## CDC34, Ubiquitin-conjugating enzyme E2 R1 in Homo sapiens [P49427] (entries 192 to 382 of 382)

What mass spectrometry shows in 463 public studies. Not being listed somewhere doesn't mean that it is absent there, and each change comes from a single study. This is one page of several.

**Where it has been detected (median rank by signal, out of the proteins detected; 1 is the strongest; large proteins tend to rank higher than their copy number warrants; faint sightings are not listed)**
glioblastoma cells | no. 4000 of 7200 (3 studies, 2400 to 4800)
cortical organoids | no. 3700 of 6100 (1 study)
HFFF2 cells (Homo sapiens with Human betaherpesvirus 5) | no. 3900 of 6800 (1 study)
Caco-2 cells | no. 4000 of 7100 (2 studies, 3800 to 4100)
MDA-MB-468 cells | no. 4300 of 8200 (2 studies, 3600 to 5000)
MelJuSo cells | no. 3900 of 6700 (1 study)
fibroblasts (Homo sapiens with Human betaherpesvirus 5) | no. 3900 of 6900 (1 study)
pericytes (Homo sapiens with Human immunodeficiency virus 1 with Severe acute respiratory syndrome coronavirus 2) | no. 3800 of 6500 (1 study)
LGG275 astrocytoma cells | no. 3500 of 5300 (1 study)
cardiac endothelial cells | no. 4400 of 8400 (1 study)
A549 cells (Homo sapiens with Influenza B virus) | no. 3500 of 5300 (1 study)
bronchial epithelial cells (Homo sapiens with Severe acute respiratory syndrome-related coronavirus) | no. 3500 of 5400 (1 study)
colorectal cancer organoids | no. 3800 of 6200 (1 study)
MV4-11 cells | no. 4100 of 7000 (4 studies, 3500 to 4500)
22Rv1 cells | no. 3700 of 6000 (3 studies, 1600 to 4600)
U1 cells (Homo sapiens with Human immunodeficiency virus 1) | no. 3900 of 6400 (1 study)
VL-17A cells | no. 3800 of 6100 (1 study)
hTERT RPE-1 cells | no. 4100 of 7100 (3 studies, 2600 to 4400)
H441 cells | no. 4300 of 7700 (2 studies, 4200 to 4500)
bronchial epithelial cells | no. 3600 of 5500 (1 study)
Mono-Mac-6 cells | no. 3800 of 6000 (1 study)
fibroblasts | no. 4200 of 7300 (3 studies, 3700 to 4800)
AML cells | no. 4000 of 6600 (1 study)
MM6 cells | no. 3800 of 5900 (1 study)
GP2d cells | no. 4100 of 6700 (1 study)
PL-21 cells | no. 3800 of 5700 (1 study)
HT-1080 cells | no. 4500 of 8200 (3 studies, 2100 to 4900)
MM.1S cells | no. 4300 of 7600 (2 studies, 3200 to 5500)
MEL202 R625G-DEG cells | no. 4400 of 7900 (1 study)
HMC3 cells | no. 4500 of 8200 (1 study)
trophectoderm-like cells | no. 4700 of 8600 (1 study)
BT-474 cells | no. 3900 of 6100 (3 studies, 2500 to 4400)
HFFF2 cells | no. 4100 of 6700 (1 study)
HFFF-TERT fibroblasts (Homo sapiens with Human betaherpesvirus 5) | no. 4400 of 7800 (1 study)
bronchial epithelial cells (Homo sapiens with Severe acute respiratory syndrome coronavirus 2) | no. 3700 of 5400 (1 study)
SK-BR-3 cells | no. 3800 of 5700 (2 studies)
EBC-1 cells | no. 4300 of 7100 (1 study)
HaCaT cells (Homo sapiens with Human alphaherpesvirus 1) | no. 3900 of 5800 (1 study)
cervical squamous cell carcinoma cells | no. 4100 of 6300 (1 study)
white matter | no. 4200 of 6900 (1 study)
JeKo-1 cells | no. 3800 of 5500 (1 study)
EOL-1 cells | no. 3900 of 5900 (1 study)
U-87 MG cells | no. 4600 of 7900 (2 studies, 3800 to 5400)
Kasumi-1 cells | no. 4000 of 5900 (1 study)
liver endothelial cells | no. 4800 of 8400 (1 study)
LS180 cells | no. 5400 of 11000 (1 study)
HaCaT cells | no. 4800 of 8400 (3 studies, 3900 to 5000)
KCNR cells | no. 4900 of 8700 (1 study)
SIG-M5 cells | no. 4000 of 5800 (1 study)
transplanted colon organoids | no. 4300 of 6700 (1 study)
HMy2.C1R cells | no. 4600 of 7700 (1 study)
PLB-985 cells | no. 4000 of 5900 (1 study)
OPM-2 cells | no. 4700 of 8100 (1 study)
THP-1 macrophages (Homo sapiens with Vaccinia virus) | no. 4500 of 7200 (1 study)
valve interstitial cells | no. 4600 of 7600 (1 study)
prefrontal cortex | no. 4900 of 8500 (1 study)
choroid plexus organoids | no. 4200 of 6300 (1 study)
NCI-H660 cells | no. 5100 of 9500 (1 study)
ovarian clear cell carcinoma cells | no. 4200 of 6100 (1 study)
LP-1 cells | no. 4800 of 8100 (1 study)
LS174T cells | no. 4100 of 6000 (1 study)
skin fibroblasts | no. 4600 of 7300 (2 studies, 3500 to 5700)
OV81.2 cells | no. 4600 of 7200 (1 study)
medulloblastoma | no. 4700 of 7700 (2 studies, 4600 to 4900)
OECM-1 cells | no. 4400 of 6700 (1 study)
TEX cells | no. 4500 of 6800 (1 study)
Ramos cells | no. 4500 of 6800 (1 study)
medulloblastoma tumor | no. 5000 of 8300 (1 study)
iPSC-derived astrocytes (Homo sapiens with JC polyomavirus) | no. 4700 of 7600 (1 study)
TT cells | no. 4900 of 8100 (1 study)
pericytes | no. 4400 of 6500 (1 study)
Calu-3 cells (Homo sapiens with Severe acute respiratory syndrome coronavirus 2) | no. 4800 of 7400 (1 study)
A549 cells (Homo sapiens with Simian adenovirus Y25 with Severe acute respiratory syndrome coronavirus 2) | no. 4500 of 6400 (1 study)
WM239A cells | no. 4700 of 7200 (1 study)
KM12 cells | no. 4600 of 6700 (1 study)
fibroblasts (Homo sapiens with Murine respirovirus) | no. 4800 of 7300 (1 study)
iPSC-derived microglia | no. 4600 of 6700 (2 studies, 4400 to 4800)
liver metastasis | no. 4800 of 7000 (1 study)
colon organoids | no. 5000 of 7500 (1 study)
MEG-01 cells | no. 4900 of 7300 (2 studies, 4700 to 5200)
OCI-Ly1 cells | no. 5100 of 7900 (1 study)
GAMG cells | no. 5000 of 7400 (1 study)
NCI-H1568 cells | no. 4900 of 7200 (1 study)
DAOY cells | no. 4800 of 7000 (1 study)
iPSC-derived neural cells | no. 5300 of 8300 (1 study)
MCF10A cells | no. 5000 of 7400 (3 studies, 4500 to 5400)
Calu-3 cells | no. 5000 of 7400 (1 study)
MCF7 and T47D cells | no. 5100 of 7400 (1 study)
lung | no. 5700 of 8800 (1 study)
D283 Med cells | no. 6000 of 9600 (1 study)
SNU-C5 cells | no. 5500 of 8000 (1 study)
SNU-C5 cells (Homo sapiens with Escherichia coli) | no. 5900 of 9100 (1 study)
head and neck squamous cell carcinoma tumor | no. 6200 of 9200 (1 study)
colorectal tumor | no. 6700 of 10000 (1 study)

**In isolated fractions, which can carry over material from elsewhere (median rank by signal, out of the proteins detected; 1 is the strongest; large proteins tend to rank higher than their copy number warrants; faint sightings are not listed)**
IMR-90 cells, soluble fraction | no. 1200 of 7100 (1 study)

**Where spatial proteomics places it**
cytosol | U2OS cells, HEK293 cells, SGBS adipocytes, SGBS preadipocytes, iNeurons

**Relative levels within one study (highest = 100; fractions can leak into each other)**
CAL-51 cells 100, HCC1419 cells 50, MDA-MB-157 cells 49, SUM149PT cells 48, down to BT-20 cells 41
induced pluripotent stem cells 100, RKO cells 79, HT-29 cells 39
G-361 cells 100, SK-MEL-3 cells 78, SK-MEL-1 cells 69, SH-4 cells 51, down to RPMI-7951 cells 34
COR-L24 cells 100, TT cells 62, SU.86.86 cells 17, KYSE-270 cells 16
HEK293T cells 100, CAL-33 cells 58, Jurkat cells 47, SK-N-AS cells 32
Huh7 cells 100, Hep3B cells 97, HuH-1 cells 72, SNU-182 cells 62, down to SNU-387 cells 28
SK-MEL-147 cells 100, NCI-H2030 cells 80, SK-MEL-2 cells 79, NCI-H1975 cells 76, down to A431 cells 42
MIA PaCa-2 cells 100, HPAC cells 44, SW1990 cells 25, AsPC-1 cells 24, down to Panc 10.05 cells 5
Huh7 cells 100, Hep3B cells 96, HuH-1 cells 72, SNU-182 cells 62, down to SNU-387 cells 28
NCI-H23 cells culture medium 100, NCI-H1437 cells culture medium 69, NCI-H1975 cells culture medium 45
fractions of neural stem cells: cytosol 100, whole 81, nucleus 25
K562 cells 100, NOMO-1 cells 36, MOLM-16 cells 27
fractions of HEK293T cells: whole 100, microsomes 70, REEP5-positive ER membrane vesicles 40
fractions of MDA-MB-231 cells: large extracellular vesicles 100, motile vesicles 54, blebbisomes 54, small extracellular vesicles 37

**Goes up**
NS1 G184R vs NS1 G184 virus (S103/I106 background), in human A549 cells: 1.6× (n=6)
NS1 G184R vs NS1 G184 virus (F103/M106 background), in human A549 cells: 1.6× (n=6)
adrenocortical tumour vs normal adrenal tissue, in adrenal gland tissue from children: 2× (n=32)
EBV infection (2 days) vs uninfected, in primary B cells isolated from human peripheral blood and cultured: 2.4× (n=3)
EBV infection (4 days) vs uninfected, in primary B cells isolated from human peripheral blood and cultured: 1.9× (n=3)
EBV infection (7 days) vs uninfected, in primary B cells isolated from human peripheral blood and cultured: 1.8× (n=3)
colorectal cancer vs adenoma, in colorectal carcinoma tissue vs colorectal adenoma tissue: 2.1× (n=30)
late basophilic stage vs proerythroblast/early basophilic stage, in FACS-sorted erythroid cells from in vitro differentiation of human CD34+ hematopoietic stem and progenitor cells: 3.2× (n=4)
polychromatophilic stage vs late basophilic stage, in FACS-sorted erythroid cells from in vitro differentiation of human CD34+ hematopoietic stem and progenitor cells: 2.9× (n=4)
heat shock vs control, in crude chromatin fraction of human HEK293 cells: 3.6× (n=3)
MG132 vs DMSO in complete medium, in human HEK293T cells: 2.3× (n=4)
MLN4924 vs DMSO in complete medium, in human HEK293T cells: 1.8× (n=4)
MG132 vs DMSO in cysteine-free medium, in human HEK293T cells: 2.2× (n=4)
elesclomol with CuCl2 vs vehicle (DMSO), in human HT-1080 fibrosarcoma cells: 1.7× (n=3)
day 10 vs day 0 of neuronal differentiation, in H9 human embryonic stem cells differentiating into induced neurons by NGN2 induction: 2× (n=2)
iPSC 201B7 vs parental dermal fibroblasts, in human induced pluripotent stem cells 201B7 vs human dermal fibroblasts HDF1388 in culture: 2.3× (n=3)
chronic BRAF-inhibitor resistant vs parental, both DMSO-treated, in human K029A melanoma cells: 1.8× (n=3)
pitavastatin plus GGPP vs pitavastatin alone, in BRAF-inhibitor resistant cells, in human K029A melanoma cells: 1.3× (n=3)
MALAT1 knockdown vs negative control, in human LM3 hepatocellular carcinoma cells: quantified only in MALAT1 knockdown (n=3)
long-term estrogen-deprived (LTED) vs parental, both serum-starved and unstimulated, in human MCF7 breast cancer cells: 1.7× (n=3)
wheldone (1 µM, 24 h) vs DMSO, in human OV231 ovarian cancer cells: 1.7× (n=3)
10 µM TBBPS vs DMSO (8 days), in in vitro differentiated human SGBS adipocytes: 2.3× (n=4)
VZV infection (48 h) vs uninfected, in human SK-N-BE2 neuroblastoma cells: 2.6× (n=12)
TA shRNA knockdown vs no knockdown, both with doxycycline for 9 days, in human WaGa Merkel cell carcinoma cells: 1.9× (n=3)
TA shRNA knockdown vs wild type (10 days), in human WaGa Merkel cell carcinoma cells: 2.2× (n=3)

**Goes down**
6 Gy irradiation (48 h) vs untreated, in PBRM1 knockout cells, in human 1BR3-hTERT immortalized fibroblasts: 1.4× (n=2)
dexamethasone (1 µM, 48 h) vs untreated, in human A549 lung adenocarcinoma cells: 1.5× (n=4)
day 70 vs day 0 of differentiation, in human cerebral organoids derived from stem cells: 1.4× (n=4)
day 120 vs day 0 of differentiation, in human cerebral organoids derived from stem cells: 1.5× (n=4)
Torin plus CK2 inhibitor vs Torin alone, in cultured human cells (FamC set): 1.4× (n=4)
Torin plus CK2 inhibitor vs Torin alone, in cultured human cells (FamB set): 1.5× (n=4)
Torin plus ATR inhibitor vs Torin alone, in cultured human cells (FamB set): 1.4× (n=4)
embryoid body differentiation vs undifferentiated stem cells, in embryoid bodies differentiated from human HS980 embryonic stem cells vs human HS980 embryonic stem cells: 1.5× (n=3)
E326K GCase overexpression vs empty vector, in human Flp-In T-REx HEK293 cells inducibly expressing V5-FLAG-tagged GCase or empty vector: 1.5× (n=2)
L444P GCase overexpression vs empty vector, in human Flp-In T-REx HEK293 cells inducibly expressing V5-FLAG-tagged GCase or empty vector: 1.4× (n=2)
MRPS27 knockout vs wild type, in human HEK293 cells: 1.9× (n=4)
chronic heat stress 39 °C for 1 day vs 37 °C, Hsp90α knockout, in human HEK293T cells: 1.8× (n=3)
chronic heat stress 39 °C for 1 day vs 37 °C, Hsp90β knockout, in human HEK293T cells: 1.8× (n=3)
miR-940 overexpression vs control pre-miR transfection, in human HT-1080 fibrosarcoma cells: 2.4× (n=4)
day 1 vs day 0 of neuronal differentiation, in H9 human embryonic stem cells differentiating into induced neurons by NGN2 induction: 4.2× (n=2)
day 2 vs day 0 of neuronal differentiation, in H9 human embryonic stem cells differentiating into induced neurons by NGN2 induction: 5.3× (n=2)
day 4 vs day 0 of neuronal differentiation, in H9 human embryonic stem cells differentiating into induced neurons by NGN2 induction: 8.5× (n=2)
day 6 vs day 0 of neuronal differentiation, in H9 human embryonic stem cells differentiating into induced neurons by NGN2 induction: 7× (n=2)
day 12 vs day 0 of neuronal differentiation, in H9 human embryonic stem cells differentiating into induced neurons by NGN2 induction: 5.1× (n=2)
day 7 of neuronal differentiation vs undifferentiated iPSCs, in human KOLF2.1J iPSCs differentiated into neurons in culture: 1.5× (n=5)
day 11 of differentiation vs day 0 iPSCs, in human Ff-I01 iPSCs differentiated into hepatocyte-like cells in 2D culture: 1.8× (n=3)
day 13 of differentiation vs day 0 iPSCs, in human Ff-I01 iPSCs differentiated into hepatocyte-like cells in 2D culture: 2.3× (n=3)
day 17 of differentiation vs day 0 iPSCs, in human Ff-I01 iPSCs differentiated into hepatocyte-like cells in 2D culture: 3.9× (n=2)
pitavastatin (24 h) vs DMSO, in BRAF-inhibitor resistant cells, in human K029A melanoma cells: 1.4× (n=3)
palbociclib (7 days) vs DMSO, in serum-containing medium, in human MDA-MB-231 breast cancer cells: 1.5× (n=2)
JPH203 vs untreated, in human MIA PaCa-2 pancreatic cancer cells: 1.3× (n=3)
ALKAL2 with lorlatinib vs ALKAL2 alone, 24 h, in human NB1 neuroblastoma cells: 1.5× (n=2)
compound T (48 h) vs DMSO, in human PC3 cells: 2.2× (n=3)
day 8 vs day 0 of neuronal induction, 2D culture, in human ReNcell neural stem cells differentiated into neurons: 1.3× (n=2)
day 18 vs day 0 of neuronal induction, 2D culture, in human ReNcell neural stem cells differentiated into neurons: 1.3× (n=2)
KSFM vs MEM culture medium in RWPE-1 cells, in human RWPE-1 benign prostate epithelial cells: 2.4× (n=3)
MVA infection (12 h) vs mock-infected (12 h), in PMA-differentiated human THP-1 macrophages: 1.5× (n=2)
MVA infection with cytosine arabinoside (12 h) vs mock-infected (12 h), in PMA-differentiated human THP-1 macrophages: 1.5× (n=2)
heat-inactivated MVA (12 h) vs mock-infected (12 h), in PMA-differentiated human THP-1 macrophages: 1.4× (n=2)
2% DMSO vs N2B27 medium without DMSO, in human naive pluripotent stem cells differentiated in 2D culture toward trophectoderm: 1.6×
temozolomide for 6 days vs untreated, in human U251 glioblastoma cells under continuous temozolomide treatment: 1.6× (n=5)

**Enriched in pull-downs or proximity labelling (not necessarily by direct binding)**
ubiquitin bait vs empty beads, in affinity enrichments from human HEK293 cell extracts: quantified only in Ub (n=3)
pS65-ubiquitin bait vs empty beads, in affinity enrichments from human HEK293 cell extracts: quantified only in pUb (n=3)
non-hydrolyzable pS65-ubiquitin bait vs empty beads, in affinity enrichments from human HEK293 cell extracts: quantified only in nh-pUb (n=3)
ubiquitin pull-down vs empty beads, in Strep-Tactin pull-downs from human HEK293T cell lysate: quantified only in ubiquitin (n=3)
APEX2-HspB2 with equimolar HspB3 vs APEX2-NLS control, in streptavidin pull-downs of biotinylated proteins from human HEK293T cells: 2.6× (n=2)
ubiquitin bait vs empty beads, in affinity enrichments from human SH-SY5Y cell extracts: quantified only in Ub (n=3)
RNF4-TULIP2 pull-down vs RNF4-TULIP2-ΔGG pull-down, in Ni-NTA pull-downs of RNF4-TULIP2 constructs from human U2OS cells: quantified only in RNF4-TULIP2 (n=2)

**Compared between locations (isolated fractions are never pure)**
nucleus vs cytosol, resting cells, in Homo sapiens CD4+ T cells: 16× lower (n=3)
membrane/organelle fraction vs cytosol, resting cells, in Homo sapiens CD4+ T cells: 4.3× lower (n=3)
fibroblasts vs iPSCs, in Homo sapiens: 1.5× lower (n=3)
foreskin fibroblasts vs H9 embryonic stem cells, in Homo sapiens: 1.5× lower (n=3)
foreskin fibroblasts vs HS980 embryonic stem cells, in Homo sapiens: 1.6× lower (n=3)
immortalized HCMEC/D3 cells vs primary HBMVEC, in Homo sapiens: 1.6× lower (n=3)
nuclear fraction vs cytoplasmic fraction, in Homo sapiens HEK293F cells: 2.7× lower (n=4)
microsomes vs cell lysate, in human HEK293T cells expressing cleavable epitope-tagged REEP5: 1.5× lower (n=3)
HT-29 cells vs iPSCs, in Homo sapiens: 2.5× lower (n=3)
neurites vs somata, wild-type ZNF804A, in Homo sapiens iPSC-derived cortical neurons: 1.6× higher (n=5)
nucleus vs whole cell input, in human neural stem cells: 3× lower (n=4)
nucleus vs cytosol, in human neural stem cells: 3.9× lower (n=4)
hSYN1::dTomato+ neurons vs SOX2::EGFP+ progenitors at day 40, in Homo sapiens: 1.8× lower (n=3)